# Cavia porcellus OSBPL8 (Oxysterol-binding protein)

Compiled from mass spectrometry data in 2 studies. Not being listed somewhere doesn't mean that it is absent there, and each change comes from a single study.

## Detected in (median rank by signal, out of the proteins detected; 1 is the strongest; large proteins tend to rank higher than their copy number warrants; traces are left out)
- choroid	no. 2200 of 6700 (1 study)
- sclera	no. 3300 of 6100 (1 study)
- retina	no. 3600 of 6600 (1 study)

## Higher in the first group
- aortic constriction plus isoproterenol heart failure vs sham control [left ventricle free wall of guinea pig hearts]: 1.4× (n=4)